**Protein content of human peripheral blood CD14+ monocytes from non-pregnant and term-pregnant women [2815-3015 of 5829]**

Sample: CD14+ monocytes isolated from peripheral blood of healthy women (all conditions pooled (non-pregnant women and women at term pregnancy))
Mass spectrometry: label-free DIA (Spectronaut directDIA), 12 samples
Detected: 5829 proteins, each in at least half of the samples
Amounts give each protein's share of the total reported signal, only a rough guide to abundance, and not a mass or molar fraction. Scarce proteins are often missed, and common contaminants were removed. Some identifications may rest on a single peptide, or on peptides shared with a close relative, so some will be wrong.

| Symbol | Protein id | Share (ppm) |
| --- | --- | --- |
| PAAF1 | Q9BRP4 | 11 |
| CAMP | P49913 | 11 |
| TBC1D9B | Q66K14 | 11 |
| EXOSC1 | Q9Y3B2 | 11 |
| MED23 | Q9ULK4 | 11 |
| SHKBP1 | Q8TBC3 | 11 |
| PCID2 | Q5JVF3 | 11 |
| CNOT3 | O75175 | 11 |
| PTPN7 | P35236 | 11 |
| CASP10 | Q92851 | 11 |
| RABIF | P47224 | 11 |
| TBC1D22A | Q8WUA7 | 11 |
| GET4 | Q7L5D6 | 11 |
| RPL38 | P63173 | 11 |
| RAB5A | P20339 | 11 |
| RMC1 | Q96DM3 | 11 |
| ELP2 | Q6IA86 | 11 |
| EXOSC8 | Q96B26 | 11 |
| GNL1 | P36915 | 11 |
| PYM1 | Q9BRP8 | 11 |
| ZPR1 | O75312 | 11 |
| EXOSC4 | Q9NPD3 | 11 |
| EHHADH | Q08426 | 11 |
| ATG4B | Q9Y4P1 | 11 |
| SCYL2 | Q6P3W7 | 11 |
| DCTN6 | O00399 | 11 |
| RPL35 | P42766 | 11 |
| POLR2C | P19387 | 11 |
| NAGLU | P54802 | 11 |
| ENSA | O43768 | 11 |
| CCR2 | P41597 | 11 |
| EXOSC6 | Q5RKV6 | 11 |
| HSF1 | Q00613 | 11 |
| NIPSNAP1 | Q9BPW8 | 11 |
| LIMD2 | Q9BT23 | 11 |
| ATP8A1 | Q9Y2Q0 | 11 |
| NFYC | Q13952 | 11 |
| NRF1 | Q16656 | 11 |
| NUDT1 | P36639 | 11 |
| PTRHD1 | Q6GMV3 | 11 |
| TUBG1 | P23258 | 11 |
| ACSF3 | Q4G176 | 11 |
| THOC3 | Q96J01 | 11 |
| COQ9 | O75208 | 11 |
| PPP2R5C | Q13362 | 11 |
| SLC35A4 | L0R6Q1 | 11 |
| TASOR | Q9UK61 | 11 |
| PELP1 | Q8IZL8 | 11 |
| FBXO7 | Q9Y3I1 | 11 |
| STAMBP | O95630 | 11 |
| MT-CO1 | P00395 | 11 |
| LUC7L3 | O95232 | 11 |
| BIRC6 | Q9NR09 | 11 |
| DDRGK1 | Q96HY6 | 11 |
| TMEM14C | Q9P0S9 | 11 |
| TMBIM6 | P55061 | 11 |
| PDP1 | Q9P0J1 | 11 |
| BECN1 | Q14457 | 11 |
| EXOC6 | Q8TAG9 | 11 |
| DYNC1LI2 | O43237 | 11 |
| G3BP2 | Q9UN86 | 11 |
| RABGAP1 | Q9Y3P9 | 11 |
| PCBD2 | Q9H0N5 | 11 |
| DOK1 | Q99704 | 11 |
| ADA | P00813 | 11 |
| HMBS | P08397 | 11 |
| ABHD12 | Q8N2K0 | 11 |
| GABARAP | O95166 | 11 |
| CHMP6 | Q96FZ7 | 11 |
| RAF1 | P04049 | 11 |
| CLCN7 | P51798 | 11 |
| LRRK1 | Q38SD2 | 11 |
| CHUK | O15111 | 11 |
| APOOL | Q6UXV4 | 11 |
| FAHD1 | Q6P587 | 11 |
| ARRDC1 | Q8N5I2 | 11 |
| PTPN2 | P17706 | 11 |
| HEATR5B | Q9P2D3 | 11 |
| WTAP | Q15007 | 11 |
| TMED8 | Q6PL24 | 11 |
| ITPK1 | Q13572 | 11 |
| UQCR11 | O14957 | 11 |
| SNF8 | Q96H20 | 10 |
| STX10 | O60499 | 10 |
| LNPK | Q9C0E8 | 10 |
| THOC5 | Q13769 | 10 |
| SNRPC | P09234 | 10 |
| NEMF | O60524 | 10 |
| UNC93B1 | Q9H1C4 | 10 |
| STX8 | Q9UNK0 | 10 |
| EXOSC9 | Q06265 | 10 |
| F5 | P12259 | 10 |
| MAP2K4 | P45985 | 10 |
| DLGAP4 | Q9Y2H0 | 10 |
| CCZ1B/CCZ1 | P86790 | 10 |
| IRAK4 | Q9NWZ3 | 10 |
| CYP4F3 | Q08477 | 10 |
| VPS50 | Q96JG6 | 10 |
| DGLUCY | Q7Z3D6 | 10 |
| NBN | O60934 | 10 |
| RPS29 | P62273 | 10 |
| ABCB7 | O75027 | 10 |
| BRD3 | Q15059 | 10 |
| HSPBP1 | Q9NZL4 | 10 |
| ARHGAP15 | Q53QZ3 | 10 |
| COPS7B | Q9H9Q2 | 10 |
| THEM6 | Q8WUY1 | 10 |
| SEPSECS | Q9HD40 | 10 |
| MRPL21 | Q7Z2W9 | 10 |
| RPAP3 | Q9H6T3 | 10 |
| WDR33 | Q9C0J8 | 10 |
| VWF | P04275 | 10 |
| ZCCHC8 | Q6NZY4 | 10 |
| SLC44A2 | Q8IWA5 | 10 |
| MT-CYB | P00156 | 10 |
| DDX41 | Q9UJV9 | 10 |
| KRAS | P01116 | 10 |
| EMB | Q6PCB8 | 10 |
| DDB2 | Q92466 | 10 |
| MRPL43 | Q8N983 | 10 |
| PCCA | P05165 | 10 |
| LRRC8C | Q8TDW0 | 10 |
| MIOS | Q9NXC5 | 10 |
| MGAM | O43451 | 10 |
| FNTB | P49356 | 10 |
| PRRC1 | Q96M27 | 10 |
| PPFIA1 | Q13136 | 10 |
| PTGS1 | P23219 | 9.9 |
| MRPS28 | Q9Y2Q9 | 9.9 |
| GDAP2 | Q9NXN4 | 9.9 |
| CLU | P10909 | 9.9 |
| MTARC1 | Q5VT66 | 9.9 |
| OXR1 | Q8N573 | 9.9 |
| PDE4B/PDE4D | Q07343 | 9.8 |
| PIGS | Q96S52 | 9.8 |
| CLN6 | Q9NWW5 | 9.8 |
| TMEM214 | Q6NUQ4 | 9.8 |
| TXNL4A | P83876 | 9.8 |
| MAPK9 | P45984 | 9.8 |
| RALGAPA2 | Q2PPJ7 | 9.8 |
| CLIP2 | Q9UDT6 | 9.8 |
| SYVN1 | Q86TM6 | 9.8 |
| COMMD8 | Q9NX08 | 9.7 |
| PPME1 | Q9Y570 | 9.7 |
| ARHGEF10L | Q9HCE6 | 9.7 |
| SNAP29 | O95721 | 9.7 |
| PBDC1 | Q9BVG4 | 9.7 |
| ACTR10 | Q9NZ32 | 9.7 |
| GALNS | P34059 | 9.7 |
| RTN4 | F8W914 | 9.7 |
| HBS1L | Q9Y450 | 9.6 |
| SNX4 | O95219 | 9.6 |
| HPX | P02790 | 9.6 |
| QSOX1 | O00391 | 9.6 |
| CBR3 | O75828 | 9.6 |
| PCTP | Q9UKL6 | 9.6 |
| DHX36 | Q9H2U1 | 9.6 |
| APOBEC3C | Q9NRW3 | 9.6 |
| APOL3 | O95236 | 9.6 |
| GGA1 | Q9UJY5 | 9.6 |
| BABAM2 | Q9NXR7 | 9.6 |
| PLEKHF2 | Q9H8W4 | 9.5 |
| NBAS | A2RRP1 | 9.5 |
| CFAP20 | Q9Y6A4 | 9.5 |
| SLC38A10 | Q9HBR0 | 9.5 |
| NCAPG | Q9BPX3 | 9.5 |
| RASGRP4 | Q8TDF6 | 9.5 |
| MMS19 | Q96T76 | 9.5 |
| TAPBPL | Q9BX59 | 9.5 |
| FAM50A | Q14320 | 9.4 |
| SLC66A3 | Q8N755 | 9.4 |
| TRAPPC4 | Q9Y296 | 9.4 |
| HTRA2 | O43464 | 9.4 |
| GEMIN5 | Q8TEQ6 | 9.4 |
| SLC1A5 | Q15758 | 9.4 |
| UBR2 | Q8IWV8 | 9.4 |
| RBM10 | P98175 | 9.4 |
| DAPP1 | Q9UN19 | 9.4 |
| ATP5F1D | P30049 | 9.4 |
| KIAA0513 | O60268 | 9.4 |
| OSCAR | Q8IYS5 | 9.4 |
| MON2 | Q7Z3U7 | 9.4 |
| GNB3 | F5H100 | 9.4 |
| LSM7 | Q9UK45 | 9.4 |
| MRPL46 | Q9H2W6 | 9.4 |
| TUBB6 | Q9BUF5 | 9.4 |
| TERF2IP | Q9NYB0 | 9.3 |
| COMMD2 | Q86X83 | 9.3 |
| POLR2G | P62487 | 9.3 |
| WDR37 | Q9Y2I8 | 9.3 |
| MAP1LC3B2/MAP1LC3B | A6NCE7 | 9.3 |
| PHYKPL | Q8IUZ5 | 9.3 |
| APOBEC3G | Q9HC16 | 9.3 |
| MPI | P34949 | 9.3 |
| SKIC2 | Q15477 | 9.3 |
| UBE2G1 | P62253 | 9.3 |
| NR2C2AP | Q86WQ0 | 9.2 |
| TRAPPC8 | Q9Y2L5 | 9.2 |
| CNBP | P62633 | 9.2 |
| CPM | P14384 | 9.2 |
| TBC1D13 | Q9NVG8 | 9.2 |